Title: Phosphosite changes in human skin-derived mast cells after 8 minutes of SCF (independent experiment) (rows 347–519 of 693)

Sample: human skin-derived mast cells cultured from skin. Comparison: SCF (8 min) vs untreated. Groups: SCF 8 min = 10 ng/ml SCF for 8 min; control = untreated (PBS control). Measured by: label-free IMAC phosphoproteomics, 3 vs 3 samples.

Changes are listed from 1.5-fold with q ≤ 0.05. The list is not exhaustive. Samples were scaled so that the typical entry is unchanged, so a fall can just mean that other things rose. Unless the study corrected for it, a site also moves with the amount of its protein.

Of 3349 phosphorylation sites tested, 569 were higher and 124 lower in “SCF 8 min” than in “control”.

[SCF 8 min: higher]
Band 4.1-like protein 1 (EPB41L1 S541) [Q9H4G0]: 4.8x, 3/3 agree, q=0.002; Transcription factor JunD (JUND S100) [P17535]: 4.7x, 3/3 agree, q=0.002; Symplekin (SYMPK S494) [Q92797]: 4.7x, 3/3 agree, q=0.008; Programmed cell death protein 4 (PDCD4 S313) [Q53EL6]: 4.7x, 2/2 agree, q=0.02; Stathmin (STMN1 S16) [P16949]: 4.7x, 3/3 agree, q=0.003; PALM2-AKAP2 fusion protein (PALM2AKAP2 S383) [Q9Y2D5]: 4.7x, 3/3 agree, q=0.003; Drebrin-like protein (DBNL S283) [Q9UJU6]: 4.7x, 3/3 agree, q=0.002; Nuclear pore complex protein Nup107 (NUP107 S86) [P57740]: 4.6x, 3/3 agree, q=0.005; Protein scribble homolog (SCRIB S754) [A0A0G2JMS7]: 4.6x, 3/3 agree, q=0.006; H/ACA ribonucleoprotein complex subunit DKC1 (DKC1 S21) [O60832]: 4.6x, 3/3 agree, q=0.003; ATP-citrate synthase (ACLY S455) [P53396]: 4.6x, 3/3 agree, q=0.02; Heat shock protein beta-1 (HSPB1 S82) [P04792]: 4.6x, 3/3 agree, q=0.005; Zyxin (ZYX S344) [Q15942]: 4.6x, 3/3 agree, q=0.006; Poly(rC)-binding protein 1 (PCBP1 S264) [Q15365]: 4.5x, 3/3 agree, q=0.002; Nuclear receptor subfamily 2 group C member 2 (NR2C2 S219) [P49116]: 4.5x, 3/3 agree, q=0.009; SH2/SH3 adapter protein NCK1 (NCK1 S85) [P16333]: 4.5x, 3/3 agree, q=0.01; Interferon regulatory factor 2-binding protein 2 (IRF2BP2 S240) [Q7Z5L9]: 4.5x, 3/3 agree, q=0.02; Phosphatase and actin regulator 4 (PHACTR4 S131) [Q8IZ21]: 4.4x, 3/3 agree, q=0.004; Melanophilin (MLPH S552) [Q9BV36]: 4.4x, 3/3 agree, q=0.01; Poly(rC)-binding protein 2 (PCBP2 S272) [Q15366]: 4.4x, 3/3 agree, q=0.007; MYND-type zinc finger-containing chromatin reader ZMYND8 (ZMYND8 S547) [Q9ULU4]: 4.4x, 3/3 agree, q=0.007; Leukosialin (SPN T341) [P16150]: 4.3x, 3/3 agree, q=0.003; Melanophilin (MLPH S337) [Q9BV36]: 4.2x, 3/3 agree, q=0.002; Autophagy-related protein 16-1 (ATG16L1 S287) [Q676U5]: 4.2x, 2/2 agree, q=0.03; Zinc finger CCCH domain-containing protein 13 (ZC3H13 S1240) [Q5T200]: 4.1x, 3/3 agree, q=0.006; Band 4.1-like protein 1 (EPB41L1 S544) [Q9H4G0]: 4.1x, 3/3 agree, q=0.003.
Prelamin-A/C (LMNA S628) [P02545]: 4.1x, 3/3 agree, q=0.007; E3 ubiquitin-protein ligase TRIM47 (TRIM47 S588) [Q96LD4]: 4.1x, 3/3 agree, q=0.01; Neuroblast differentiation-associated protein AHNAK (AHNAK S1445) [Q09666]: 4x, 3/3 agree, q=0.005; FUN14 domain-containing protein 2 (FUNDC2 S151) [Q9BWH2]: 4x, 3/3 agree, q=0.02; DNA topoisomerase 2-alpha (TOP2A S1374) [P11388]: 4x, 3/3 agree, q=0.004; NHS-like protein 3 (NHSL3 S612) [Q9P206]: 4x, 3/3 agree, q=0.008; Host cell factor 1 (HCFC1 S598) [P51610]: 4x, 3/3 agree, q=0.003; Proline-rich AKT1 substrate 1 (AKT1S1 S183) [Q96B36]: 4x, 3/3 agree, q=0.005; Small glutamine-rich tetratricopeptide repeat-containing protein beta (SGTB S295) [Q96EQ0]: 4x, 3/3 agree, q=0.02; RAS protein activator like-3 (RASAL3 S51) [Q86YV0]: 4x, 3/3 agree, q=0.003; Serine/threonine-protein kinase MARK2 (MARK2 S498) [Q7KZI7]: 3.9x, 3/3 agree, q=0.01; Inactive tyrosine-protein kinase PRAG1 (PRAG1 S745) [Q86YV5]: 3.9x, 3/3 agree, q=0.003; Lymphocyte cytosolic protein 2 (LCP2 T341) [Q13094]: 3.9x, 2/2 agree, q=0.02; Nuclear factor of activated T-cells, cytoplasmic 2 (NFATC2 S737) [Q13469]: 3.9x, 3/3 agree, q=0.008; Synaptotagmin-like protein 2 (SYTL2 S344) [Q9HCH5]: 3.9x, 3/3 agree, q=0.01; Transmembrane protein 233 (TMEM233 S2) [B4DJY2]: 3.9x, 3/3 agree, q=0.003; Neuroblast differentiation-associated protein AHNAK (AHNAK T4430) [Q09666]: 3.9x, 3/3 agree, q=0.01; Na(+)/H(+) exchange regulatory cofactor NHE-RF1 (NHERF1 S280) [O14745]: 3.9x, 3/3 agree, q=0.003; Lamin-B2 (LMNB2 S419) [Q03252]: 3.9x, 2/2 agree, q=0.01; Plectin (PLEC S4386) [Q15149]: 3.9x, 3/3 agree, q=0.009; Zinc transporter ZIP6 (SLC39A6 S478) [Q13433]: 3.9x, 3/3 agree, q=0.02; Early estrogen-induced gene 1 protein (EEIG1 S373) [Q5T9C2]: 3.9x, 3/3 agree, q=0.008; Ras-related protein Rab-44 (RAB44 S411) [Q7Z6P3]: 3.8x, 3/3 agree, q=0.006; Eukaryotic translation initiation factor 4E-binding protein 1 (EIF4EBP1 S65) [Q13541]: 3.8x, 3/3 agree, q=0.004; Trafficking protein particle complex subunit 10 (TRAPPC10 S708) [P48553]: 3.7x, 3/3 agree, q=0.04; Transmembrane channel-like protein 8 (TMC8 S722) [Q8IU68]: 3.7x, 3/3 agree, q=0.01.
Hermansky-Pudlak syndrome 4 protein (HPS4 S272) [Q9NQG7]: 3.7x, 3/3 agree, q=0.02; Golgi reassembly-stacking protein 2 (GORASP2 T225) [Q9H8Y8]: 3.7x, 3/3 agree, q=0.02; Dedicator of cytokinesis protein 2 (DOCK2 S1724) [Q92608]: 3.7x, 2/2 agree, q=0.04; A-kinase anchor protein 13 (AKAP13 S2709) [Q12802]: 3.7x, 3/3 agree, q=0.005; Nuclear factor NF-kappa-B p105 subunit (NFKB1 S907) [P19838]: 3.7x, 3/3 agree, q=0.003; WASH complex subunit 2A (WASHC2A S802) [Q641Q2]: 3.7x, 3/3 agree, q=0.03; Serine/threonine-protein kinase 10 (STK10 S13) [O94804]: 3.6x, 3/3 agree, q=0.009; Zinc finger protein 687 (ZNF687 T377) [Q8N1G0]: 3.6x, 2/2 agree, q=0.02; RAS protein activator like-3 (RASAL3 S994) [Q86YV0]: 3.6x, 3/3 agree, q=0.006; Vimentin (VIM S39) [P08670]: 3.6x, 3/3 agree, q=0.006; Phosphatidylinositol 4-phosphate 3-kinase C2 domain-containing subunit alpha (PIK3C2A S259) [O00443]: 3.6x, 3/3 agree, q=0.02; E3 ubiquitin-protein ligase MYCBP2 (MYCBP2 S3478) [O75592]: 3.6x, 3/3 agree, q=0.006; Heat shock protein beta-1 (HSPB1 S78) [P04792]: 3.5x, 3/3 agree, q=0.006; Sialic acid-binding Ig-like lectin 10 (SIGLEC10 S589) [Q96LC7]: 3.5x, 2/2 agree, q=0.03; SCY1-like protein 2 (SCYL2 S677) [Q6P3W7]: 3.5x, 3/3 agree, q=0.02; BSD domain-containing protein 1 (BSDC1 S387) [Q9NW68]: 3.5x, 3/3 agree, q=0.01; Poly(A)-specific ribonuclease PARN (PARN S557) [O95453]: 3.5x, 3/3 agree, q=0.02; Autophagy-related protein 2 homolog B (ATG2B S497) [Q96BY7]: 3.5x, 3/3 agree, q=0.02; Tensin-1 (TNS1 S1088) [Q9HBL0]: 3.5x, 3/3 agree, q=0.04; Transcription intermediary factor 1-beta (TRIM28 T541) [Q13263]: 3.5x, 3/3 agree, q=0.01; DENN domain-containing protein 4C (DENND4C S1244) [Q5VZ89]: 3.4x, 3/3 agree, q=0.005; Phostensin (PPP1R18 S224) [Q6NYC8]: 3.4x, 2/2 agree, q=0.02; Telomere-associated protein RIF1 (RIF1 S1422) [Q5UIP0]: 3.4x, 3/3 agree, q=0.04; Phosphatidylinositol-3,5-bisphosphate 3-phosphatase MTMR6 (MTMR6 S561) [Q9Y217]: 3.4x, 3/3 agree, q=0.008; Neuroblast differentiation-associated protein AHNAK (AHNAK S4520) [Q09666]: 3.4x, 3/3 agree, q=0.006; Germinal center-associated signaling and motility-like protein (GCSAML Y110) [Q5JQS6]: 3.4x, 3/3 agree, q=0.01.
Chromodomain Y-like protein (CDYL S201) [Q9Y232]: 3.3x, 2/2 agree, q=0.04; THUMP domain-containing protein 1 (THUMPD1 S86 and/or S88) [Q9NXG2]: 3.3x, 3/3 agree, q=0.03; Torsin-1A-interacting protein 1 (TOR1AIP1 S305) [Q5JTV8]: 3.3x, 3/3 agree, q=0.02; E3 ubiquitin-protein ligase RNF123 (RNF123 S14) [Q5XPI4]: 3.3x, 3/3 agree, q=0.008.

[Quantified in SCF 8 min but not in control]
Protein SON (SON S1026) [P18583]: 3/3 replicates; Heat shock protein beta-1 (HSPB1 S65) [P04792]: 3/3 replicates; Zinc finger protein 592 (ZNF592 S529) [Q92610]: 3/3 replicates; Protein PRRC2A (PRRC2A S761) [P48634]: 3/3 replicates; Ankyrin repeat and LEM domain-containing protein 2 (ANKLE2 S268) [Q86XL3]: 3/3 replicates; Protein spinster homolog 1 (SPNS1 T24) [Q9H2V7]: 3/3 replicates; Caspase-2 (CASP2 S157) [P42575]: 3/3 replicates; Syntaxin-binding protein 6 (STXBP6 S153) [Q8NFX7]: 3/3 replicates; GRB2-associated-binding protein 2 (GAB2 S480) [Q9UQC2]: 3/3 replicates; Rapamycin-insensitive companion of mTOR (RICTOR T1135) [Q6R327]: 3/3 replicates; Apoptotic chromatin condensation inducer in the nucleus (ACIN1 S240) [Q9UKV3]: 3/3 replicates; HEAT repeat-containing protein 3 (HEATR3 T340) [Q7Z4Q2]: 3/3 replicates.
Nuclear receptor corepressor 2 (NCOR2 S1323) [Q9Y618]: 3/3 replicates; Zinc finger ZZ-type and EF-hand domain-containing protein 1 (ZZEF1 S1518) [O43149]: 3/3 replicates; PHD finger protein 14 (PHF14 S835) [O94880]: 3/3 replicates; Calcium/calmodulin-dependent protein kinase type 1 (CAMK1 T177) [Q14012]: 3/3 replicates; Leucine-rich repeat-containing protein 41 (LRRC41 S276) [Q15345]: 3/3 replicates; Exocyst complex component 4 (EXOC4 S32) [Q96A65]: 3/3 replicates; Inactive tyrosine-protein kinase PRAG1 (PRAG1 S827) [Q86YV5]: 3/3 replicates; mRNA decay activator protein ZFP36L1 (ZFP36L1 S92) [Q07352]: 3/3 replicates; Tyrosine-protein phosphatase non-receptor type 6 (PTPN6 Y536) [P29350]: 3/3 replicates; Ubiquitin carboxyl-terminal hydrolase MINDY-1 (MINDY1 S103) [Q8N5J2]: 3/3 replicates; Mitochondrial antiviral-signaling protein (MAVS S165) [Q7Z434]: 3/3 replicates; Cytosolic phospholipase A2 (PLA2G4A S2) [P47712]: 3/3 replicates.
[F-actin]-monooxygenase MICAL1 (MICAL1 S858) [Q8TDZ2]: 3/3 replicates; Mitogen-activated protein kinase kinase kinase kinase (MAP4K1 S407) [Q92918]: 3/3 replicates; Arf-GAP with Rho-GAP domain, ANK repeat and PH domain-containing protein 1 (ARAP1 Y737) [Q96P48]: 3/3 replicates; Regulation of nuclear pre-mRNA domain-containing protein 2 (RPRD2 S665) [Q5VT52]: 3/3 replicates; Vacuolar protein sorting-associated protein 26B (VPS26B S302) [Q4G0F5]: 3/3 replicates; Histone-lysine N-methyltransferase SETD1A (SETD1A S1545) [O15047]: 3/3 replicates; Neurobeachin (NBEA S2575) [Q8NFP9]: 3/3 replicates; Histone acetyltransferase p300 (EP300 S12) [Q09472]: 3/3 replicates; Optineurin (OPTN S206) [Q96CV9]: 3/3 replicates; Ribosomal protein S6 kinase alpha-3 (RPS6KA3 T577) [P51812]: 3/3 replicates; Trafficking protein particle complex subunit 14 (C7orf43 S248) [B3KNS5]: 3/3 replicates; Unconventional myosin-IXb (MYO9B T1346) [Q13459]: 3/3 replicates.
Neurabin-2 (PPP1R9B S205) [Q96SB3]: 3/3 replicates; Pleckstrin homology domain-containing family A member 2 (PLEKHA2 S314) [Q9HB19]: 3/3 replicates; Adapter molecule crk (CRK S125) [P46108]: 3/3 replicates; Transcription elongation factor A protein 1 (TCEA1 S81) [P23193]: 3/3 replicates; General transcription factor II-I (GTF2I S722) [P78347]: 3/3 replicates; Polyadenylate-binding protein 2 (PABPN1 S19) [Q86U42]: 3/3 replicates; N(6)-adenosine-methyltransferase catalytic subunit METTL3 (METTL3 S219) [Q86U44]: 3/3 replicates; Mast/stem cell growth factor receptor Kit (KIT Y721) [P10721]: 3/3 replicates; Ras-related protein Rab-44 (RAB44 T611) [Q7Z6P3]: 3/3 replicates; Lysine-specific demethylase 4B (KDM4B S566) [O94953]: 3/3 replicates; Rho GTPase-activating protein 35 (ARHGAP35 S589) [Q9NRY4]: 3/3 replicates; DmX-like protein 1 (DMXL1 S924) [Q9Y485]: 3/3 replicates.
E3 SUMO-protein ligase RanBP2 (RANBP2 S1869) [P49792]: 3/3 replicates; Centrosomal protein of 170 kDa (CEP170 S881) [Q5SW79]: 3/3 replicates; Transcription factor 20 (TCF20 S427) [Q9UGU0]: 3/3 replicates; Nuclear factor of activated T-cells, cytoplasmic 3 (NFATC3 S1063) [Q12968]: 3/3 replicates; Calpastatin (CAST S366) [P20810]: 3/3 replicates; Phosphatase and actin regulator 4 (PHACTR4 S590) [Q8IZ21]: 3/3 replicates; A-kinase anchor protein 11 (AKAP11 S18) [Q9UKA4]: 3/3 replicates; Transcription factor RelB (RELB S37) [Q01201]: 3/3 replicates; Plasma membrane calcium-transporting ATPase 4 (ATP2B4 S1162) [P23634]: 3/3 replicates; DENN domain-containing protein 5A (DENND5A S193) [Q6IQ26]: 3/3 replicates; Paraspeckle component 1 (PSPC1 S409) [Q8WXF1]: 3/3 replicates; Cell division cycle protein 27 homolog (CDC27 S364) [P30260]: 3/3 replicates.
BRCA1-A complex subunit RAP80 (UIMC1 S627) [Q96RL1]: 3/3 replicates; Death-inducer obliterator 1 (DIDO1 S1260) [Q9BTC0]: 3/3 replicates; EH domain-binding protein 1-like protein 1 (EHBP1L1 S310) [Q8N3D4]: 3/3 replicates; Protein FAM65A (FAM65A S42) [A0A0A0MTL6]: 3/3 replicates; LIM domain-containing protein 1 (LIMD1 S277) [Q9UGP4]: 3/3 replicates; Retinoic acid-induced protein 1 (RAI1 S1064) [Q7Z5J4]: 3/3 replicates; Emerin (EMD S110) [P50402]: 3/3 replicates; Neuroblast differentiation-associated protein AHNAK (AHNAK S4715) [Q09666]: 3/3 replicates; AT-rich interactive domain-containing protein 1A (ARID1A S382) [O14497]: 3/3 replicates; Rho GTPase-activating protein 7 (DLC1 S828) [Q96QB1]: 3/3 replicates; Spliceosome associated factor 3, U4/U6 recycling protein (SART3 S795) [Q15020]: 3/3 replicates; Nuclear pore complex protein Nup98-Nup96 (NUP98 S612) [P52948]: 3/3 replicates.
ATPase MORC2 (MORC2 S696) [Q9Y6X9]: 3/3 replicates; Bifunctional polynucleotide phosphatase/kinase (PNKP T122) [Q96T60]: 3/3 replicates; Nuclear-interacting partner of ALK (ZC3HC1 S407) [Q86WB0]: 3/3 replicates; Ataxin-3 (ATXN3 S265) [P54252]: 3/3 replicates; Nuclear pore complex protein Nup107 (NUP107 T55) [P57740]: 3/3 replicates; Tensin-1 (TNS1 S746) [Q9HBL0]: 3/3 replicates; Rho GTPase-activating protein 7 (DLC1 S598) [Q96QB1]: 3/3 replicates; Forkhead box protein P1 (FOXP1 S440) [Q9H334]: 3/3 replicates; Lymphocyte transmembrane adapter 1 (LAX1 Y93) [Q8IWV1]: 3/3 replicates; CREB-regulated transcription coactivator 3 (CRTC3 S396) [Q6UUV7]: 3/3 replicates.

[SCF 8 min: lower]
Septin-7 (SEPTIN7 T426) [Q16181]: 2.2x, 3/3 agree, q=0.05; SAM domain-containing protein SAMSN-1 (SAMSN1 S23) [Q9NSI8]: 2.1x, 3/3 agree, q=0.05; Serine/threonine-protein kinase MARK2 (MARK2 S456) [Q7KZI7]: 2.1x, 3/3 agree, q=0.04; Arf-GAP with GTPase, ANK repeat and PH domain-containing protein 1 (AGAP1 S60) [Q9UPQ3]: 2.1x, 3/3 agree, q=0.05; Phosphatidylinositol-3,5-bisphosphate 3-phosphatase MTMR6 (MTMR6 S611) [Q9Y217]: 2.1x, 3/3 agree, q=0.03; Linker for activation of T-cells family member 2 (LAT2 S135) [Q9GZY6]: 2.1x, 3/3 agree, q=0.02; Tensin-1 (TNS1 S1228) [Q9HBL0]: 2x, 3/3 agree, q=0.04; Bridge-like lipid transfer protein family member 3B (BLTP3B S989) [A0JNW5]: 2x, 3/3 agree, q=0.05; Pyridoxal-dependent decarboxylase domain-containing protein 1 (PDXDC1 S779) [Q6P996]: 2x, 3/3 agree, q=0.04.